ypgR – Uncharacterized protein YpgR, Bacillus subtilis

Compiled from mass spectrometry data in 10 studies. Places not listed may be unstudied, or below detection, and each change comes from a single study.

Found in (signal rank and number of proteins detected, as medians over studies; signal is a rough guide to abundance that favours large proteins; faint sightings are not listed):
pellicle biofilm [no. 430 of 2500 (1 study)]
spores and germinating cells [no. 370 of 1500 (1 study)]
cultured cells [no. 470 of 1700 (7 studies, 320 to 600)]
spores [no. 520 of 1300 (1 study)]

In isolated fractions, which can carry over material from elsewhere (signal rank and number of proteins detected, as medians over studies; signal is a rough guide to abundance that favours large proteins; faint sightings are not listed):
cultured cells, soluble fraction [no. 350 of 1700 (1 study)]

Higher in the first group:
3% ethanol (60 min) vs untreated — Bacillus subtilis PY79 wild-type cells — 2.5× (n=3)
3% ethanol (60 min) vs untreated, in stressosome deletion strain — Bacillus subtilis PY79 cells with clean deletion of rsbRA-rsbS and all other stressosome components — 2.5× (n=3)
3% ethanol (60 min) vs untreated, in rsbRA/rsbS stop-codon strain — Bacillus subtilis PY79 cells with stop codons in rsbRA and rsbS and deletion of other stressosome components — 2.3× (n=3)
30 min at 54 °C vs before heat shock, ymcA deletion — Bacillus subtilis cultures grown in LB medium at 37 °C — 2× (n=3)
60 min at 54 °C vs before heat shock, ymcA deletion — Bacillus subtilis cultures grown in LB medium at 37 °C — 1.8× (n=3)